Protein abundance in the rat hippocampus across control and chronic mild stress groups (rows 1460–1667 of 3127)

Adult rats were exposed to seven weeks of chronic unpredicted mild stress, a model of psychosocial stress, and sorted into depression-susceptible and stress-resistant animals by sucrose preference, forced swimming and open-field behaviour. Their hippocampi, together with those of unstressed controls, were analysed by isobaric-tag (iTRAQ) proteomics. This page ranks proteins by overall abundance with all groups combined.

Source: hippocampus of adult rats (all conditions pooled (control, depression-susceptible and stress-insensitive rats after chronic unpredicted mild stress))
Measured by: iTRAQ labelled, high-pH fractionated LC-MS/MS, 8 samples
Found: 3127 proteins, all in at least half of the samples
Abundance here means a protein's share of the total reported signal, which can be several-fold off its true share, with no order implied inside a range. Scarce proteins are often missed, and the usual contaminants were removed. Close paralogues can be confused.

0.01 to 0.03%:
ATP-binding cassette sub-family D member 3 (Abcd3) [P16970]; ATP binding cassette subfamily E member 1 (Abce1) [D3ZD23]; Very long-chain specific acyl-CoA dehydrogenase, mitochondrial (Acadvl) [P45953]; Acyl-CoA-binding domain-containing protein 6 (Acbd6) [Q5RJK8]; Actin-related protein 10 (Actr10) [Q5M9F7]; Acylphosphatase (Acyp1) [D4A6X4]; ADAM metallopeptidase domain 11 (Adam11) [D4A6U1]; Adenosine kinase (Adk) [Q64640]; Agrin (Agrn) [P25304]; Angiotensinogen (Agt) [P01015]; Ap1s1 [B5DFI3]; Apolipoprotein D (Apod) [P23593]; Rho GTPase activating protein 23 (Arhgap23) [F1M2D4]; Rho guanine nucleotide exchange factor 2 (Arhgef2) [Q5FVC2]; ADP-ribosylation factor-like protein 6 (Arl6) [B1WC73]; Arylsulfatase B (Arsb) [P50430]; Asparagine synthetase [glutamine-hydrolyzing] (Asns) [P49088]; Outer mitochondrial transmembrane helix translocase (Atad1) [Q505J9]; Autophagy related 2B (Atg2b) [F1MAF8]; ATP synthase F(0) complex subunit k, mitochondrial (Atp5mk) [Q9JJW3]; Phospholipid-transporting ATPase (Atp9a) [M0R6E0]; 2-oxoisovalerate dehydrogenase subunit alpha, mitochondrial (Bckdha) [P11960]; Bcs1l [Q5XIM0]; Brain-enriched guanylate kinase-associated protein (Begain) [O88881]; Bri3 binding protein (Bri3bp) [Q5U3Z5]; C2CD2-like (C2cd2l) [A0A0G2K2V4].
Voltage-dependent L-type calcium channel subunit beta-4 (Cacnb4) [D4A055]; Caveolae-associated protein 1 (Cavin1) [P85125]; Coiled-coil and C2 domain-containing protein 1A (Cc2d1a) [Q66HA5]; Copper chaperone for superoxide dismutase (Ccs) [Q9JK72]; Serine/threonine-protein kinase MRCK alpha (Cdc42bpa) [O54874]; Cyclin-dependent kinase 18 (Cdk18) [O35832]; Coiled-coil-helix-coiled-coil-helix domain containing 3 (Chchd3) [D3ZUX5]; Cytoplasmic linker associated protein 1 (Clasp1) [A0A0G2JTD7]; CAP-Gly domain-containing linker protein 1 (Clip1) [Q9JK25]; Canopy FGF signaling regulator 2 (Cnpy2) [A0JN30]; COP9 signalosome complex subunit 5 (Cops5) [F7EUU4]; COP9 signalosome subunit 7A (Cops7a) [G3V8Z9]; Cytochrome c oxidase subunit 6A1, mitochondrial (Cox6a1) [P10818]; CRACD like (Cracdl) [D3ZBU7]; Cullin-4A (Cul4a) [B2RYJ3]; Dishevelled associated activator of morphogenesis 2 (Daam2) [A0A0G2K988]; Probable ATP-dependent RNA helicase DDX6 (Ddx6) [D3ZD73]; Disks large-associated protein 2 (Dlgap2) [P97837]; DnaJ (Hsp40) homolog, subfamily A, member 4 (Dnaja4) [Q4QR73]; DnaJ heat shock protein family (Hsp40) member B2 (Dnajb2) [D4ABC2]; Dnajc11 [B1WBY5]; Developmentally regulated GTP binding protein 2 (Drg2) [A0A0G2KAI8]; Cytoplasmic dynein 1 intermediate chain 2 (Dync1i2) [Q62871]; Dynein light chain roadblock-type 1 (Dynlrb1) [P62628]; Eukaryotic translation initiation factor 2 subunit 3, X-linked (Eif2s3/Eif2s3y) [P81795]; Eukaryotic translation initiation factor 3 subunit B (Eif3b) [Q4G061].
Eukaryotic translation initiation factor 3 subunit J (Eif3j) [A0JPM9]; Eukaryotic translation initiation factor 3 subunit L (Eif3s6ip) [G3V7G9]; Eukaryotic translation initiation factor 4B (Eif4b) [Q5RKG9]; Eukaryotic translation initiation factor 4 gamma, 3 (Eif4g3) [A0A0G2JY73]; ER membrane protein complex subunit 1 (Emc1) [D4A994]; receptor protein-tyrosine kinase (Epha4) [D3ZZK3]; Eukaryotic peptide chain release factor subunit 1 (Etf1) [Q5U2Q7]; Exocyst complex component 1 (Exoc1) [F1LQN9]; Exocyst complex component 7 (Exoc7) [O54922]; Fatty acid-binding protein, heart (Fabp3) [P07483]; rRNA 2'-O-methyltransferase fibrillarin (Fbl) [P22509]; Four and a half LIM domains protein 1 (Fhl1) [Q9WUH4]; Peptidyl-prolyl cis-trans isomerase (Fkbp2) [D3ZZR9]; Formin-like 2 (Fmnl2) [A0A0G2K132]; Fxr2 protein (Fxr2) [B1H2A6]; Gamma-aminobutyric acid type B receptor subunit 2 (Gabbr2) [O88871]; Gamma-aminobutyric acid receptor subunit beta-2 (Gabrb2) [P63138]; GTPase activating protein and VPS9 domains 1 (Gapvd1) [D4A022]; 1,4-alpha-glucan branching enzyme (Gbe1) [A0A0G2JTB2]; Lysophospholipase D GDPD1 (Gdpd1) [Q0VGK4]; ATPase Get3 (Get3) [G3V9T7]; ARF GTPase-activating protein GIT1 (Git1) [Q9Z272]; Golgi apparatus protein 1 (Glg1) [Q62638]; Glycolipid transfer protein (GLTP) [B0BNM9]; GDP-mannose 4,6 dehydratase (Gmds) [Q3MHS7]; Guanine nucleotide-binding protein subunit alpha-13 (Gna13) [Q6Q7Y5].
Glypican-1 (Gpc1) [P35053]; Glutamate receptor 3 (Gria3) [P19492]; Guanylate cyclase soluble subunit alpha-2 (Gucy1a2) [Q9WVI4]; Guanylate cyclase soluble subunit beta-1 (Gucy1b1) [P20595]; Histone H2A.Z (H2az1) [P0C0S7]; HID1 domain containing (Hid1) [D4A0C3]; Huntingtin interacting protein 1 related (Hip1r) [F1LML7]; Hook3 [Q7TQ77]; Heat shock factor-binding protein 1 (Hsbp1) [Q8K3X8]; Huntingtin (Htt) [P51111]; Importin 9 (Ipo9) [D4A857]; Integrin subunit alpha V (Itgav) [F1LZX9]; Inosine triphosphate pyrophosphatase (Itpa) [D3ZW55]; Potassium voltage-gated channel subfamily A member 2 (Kcna2/Kcna3) [P63142]; Voltage-gated potassium channel KCNC3 (Kcnc3) [Q01956]; A-type voltage-gated potassium channel KCND2 (Kcnd2/Kcnd3) [Q63881]; Kinesin-like protein (Kif3b) [D3ZI07]; Kinectin 1 (Ktn1) [D4A4Z9]; Kynurenine--oxoglutarate transaminase 3 (Kyat3) [Q58FK9]; Serine beta-lactamase-like protein LACTB, mitochondrial (Lactb) [D3ZFJ6]; Leucine carboxyl methyltransferase 1 (Lcmt1) [Q6P4Z6]; Phospholysine phosphohistidine inorganic pyrophosphate phosphatase (Lhpp) [Q5I0D5]; Protein lin-7 homolog A (Lin7a) [Q9Z250]; LOC684558 [F1LY19]; Alpha-2-macroglobulin receptor-associated protein (Lrpap1) [Q99068]; Dual specificity mitogen-activated protein kinase kinase 2 (Map2k2) [P36506].
C-Jun-amino-terminal kinase-interacting protein 3 (Mapk8ip3) [E9PSK7]; Methylcrotonoyl-CoA carboxylase subunit alpha, mitochondrial (Mccc1) [Q5I0C3]; Malic enzyme (Me2) [D3ZJH9]; Methionine aminopeptidase (Metap1) [D3ZE72]; Calcium uptake protein 3, mitochondrial (Micu3) [A0A8I6A2H6]; Myelin-associated oligodendrocyte basic protein (Mobp) [Q63327]; Mitochondrial pyruvate carrier 2 (Mpc2) [P38718]; Protein LYRIC (Mtdh) [Q9Z1W6]; Mtmr9 [Q5XIN4]; Murinoglobulin-1 (Mug1) [Q03626]; Protein NDRG1 (Ndrg1) [Q6JE36]; Protein NDRG3 (Ndrg3) [Q6AYR2]; NADH dehydrogenase [ubiquinone] 1 alpha subcomplex subunit 11 (Ndufa11) [Q80W89]; NADH:ubiquinone oxidoreductase subunit V3 (Ndufv3) [G3V644]; Na(+)/H(+) exchange regulatory cofactor NHE-RF1 (Nherf1) [Q9JJ19]; Nischarin (Nisch) [Q4G017]; Nucleolar protein 3 (Nol3) [Q62881]; NAD(P)H dehydrogenase [quinone] 1 (Nqo1) [P05982]; Nucleobindin-1 (Nucb1) [Q63083]; Nudcd3 [A0A096MJN2]; U8 snoRNA-decapping enzyme (Nudt16) [G3V7P6]; ADP-ribose pyrophosphatase, mitochondrial (Nudt9) [Q5XIG0]; Numb-like protein (Numbl) [A1L1I3]; Peptidylglycine alpha-amidating monooxygenase (Pam) [P14925]; Ethanolamine-phosphate cytidylyltransferase (Pcyt2) [O88637]; Protein disulfide-isomerase A4 (Pdia4) [P38659].
Prefoldin subunit 4 (Pfdn4) [M0R5N4]; Glycerol-3-phosphate phosphatase (Pgp) [D3ZDK7]; Membrane-associated phosphatidylinositol transfer protein 1 (Pitpnm1) [Q5U2N3]; Phosphatidylinositol transfer protein, membrane-associated 2 (Pitpnm2) [A0A0G2JW50]; Phosphatidylinositol-specific phospholipase C, X domain containing 3 (Plcxd3) [D4A1H2]; Pmm1 [Q5RK25]; Protein O-linked-mannose beta-1,4-N-acetylglucosaminyltransferase 2 (Pomgnt2) [Q5NDF0]; Peptidyl-prolyl cis-trans isomerase F, mitochondrial (Ppif) [P29117]; Serine/threonine-protein phosphatase PP1-gamma catalytic subunit (Ppp1cc) [P63088]; Protein kinase C delta type (Prkcd) [P09215]; Proline-rich transmembrane protein 3 (Prrt3) [D3ZWQ0]; Exopolyphosphatase PRUNE1 (Prune1) [Q6AYG3]; PC4 and SFRS1-interacting protein (Psip1) [Q812D1]; Psmd4 [O88321]; KH domain-containing RNA-binding protein QKI (Qki) [Q91XU1]; Ras-related protein Rab-35 (Rab35) [Q5U316]; small monomeric GTPase (Rab39a) [D3ZZP2]; Geranylgeranyl transferase type-2 subunit alpha (Rabggta) [Q08602]; Ras-related protein Rap-2 (Rap2c) [D3ZK56]; Oligoribonuclease, mitochondrial (Rexo2) [Q5U1X1]; RGD1560871 [D3Z981]; GTP-binding protein Rheb (Rheb) [Q62639]; Retinaldehyde-binding protein 1 (Rlbp1) [D3Z956]; mRNA cap guanine-N(7) methyltransferase (Rnmt) [Q5U2U7]; Large ribosomal subunit protein eL13 (Rpl13) [P41123]; Large ribosomal subunit protein eL15 (Rpl15) [P61314].
Large ribosomal subunit protein uL22 (Rpl17) [P24049]; Large ribosomal subunit protein uL15 (Rpl27a) [P18445]; Large ribosomal subunit protein eL30 (Rpl30) [P62890]; Large ribosomal subunit protein eL42 (Rpl36a) [P83883]; Large ribosomal subunit protein uL2 (Rpl8) [P62919]; Large ribosomal subunit protein uL6 (Rpl9) [P17077]; Large ribosomal subunit protein P2 (Rplp2) [P02401]; Small ribosomal subunit protein uS11 (Rps14) [P13471]; Small ribosomal subunit protein uS9 (Rps16) [P62250]; Small ribosomal subunit protein eS25 (Rps25) [P62853]; RAS related 2 (Rras2) [Q5BJU0]; S100a13 [D3ZTB5]; Sodium channel regulatory subunit beta-2 (Scn2b) [P54900]; Protein SEC13 homolog (Sec13) [Q5XFW8]; SEC24 homolog C, COPII coat complex component (Sec24c) [A0A0G2JZF0]; Methanethiol oxidase (Selenbp1) [Q8VIF7]; Alpha-1-antiproteinase (Serpina1) [P17475]; Endophilin-A3 (Sh3gl3) [O35180]; Urea transporter 1 (Slc14a1) [P97689]; Probable proton-coupled zinc antiporter SLC30A3 (Slc30a3) [Q6QIX3]; Solute carrier family 7, member 14 (Slc7a14) [D3ZSU3]; Small nuclear ribonucleoprotein Sm D2 (Snrpd2) [B5DES0]; Sorting nexin-5 (Snx5) [B1H267]; Sortilin (Sort1) [O54861]; Spermidine synthase (Srm) [Q99MI5]; Serine/arginine-rich splicing factor 7 (Srsf7) [D4A720].
Single-stranded DNA-binding protein, mitochondrial (Ssbp1) [P28042]; Translocon-associated protein subunit alpha (Ssr1) [Q7TPJ0]; Signal transducing adaptor molecule (Stam) [B5DF55]; Signal transducer and activator of transcription (Stat1) [F1M9D6]; Striatin (Strn) [P70483]; Syntaxin binding protein 3 (Stxbp3) [Q99PV2]; Threonine--tRNA ligase 1, cytoplasmic (Tars1) [Q5XHY5]; Tubulin folding cofactor C (Tbcc) [B2GUZ7]; Very-long-chain enoyl-CoA reductase (Tecr) [Q64232]; Tyrosine 3-monooxygenase (Th) [P04177]; Mitochondrial import inner membrane translocase subunit Tim13 (Timm13) [P62076]; Thiol methyltransferase 1A (Tmt1a) [Q3KRE2]; Target of myb1 homolog (Chicken) (Tom1) [Q5XI21]; E3 ubiquitin-protein ligase TRIM9 (Trim9) [Q91ZY8]; Tsr2 [G3V6B8]; Tetratricopeptide repeat protein 1 (Ttc1) [Q66H09]; Tubulin tyrosine ligase like 12 (Ttll12) [D4A1Q9]; Protein tweety homolog 1 (Ttyh1) [P0C5X8]; Protein tweety homolog (Ttyh3) [D4A383]; SUMO-activating enzyme subunit 2 (Uba2) [F1LS72]; Ubiquitin recognition factor in ER-associated degradation protein 1 (Ufd1) [Q9ES53]; Deubiquitinating protein VCPIP1 (Vcpip1) [Q8CF97]; Vacuolar protein sorting-associated protein 29 (Vps29) [B2RZ78]; Vacuolar protein sorting-associated protein 45 (Vps45) [O08700]; WD repeat domain 13 (Wdr13) [G3V6Q3]; WD repeat-containing protein 44 (Wdr44) [Q9R037].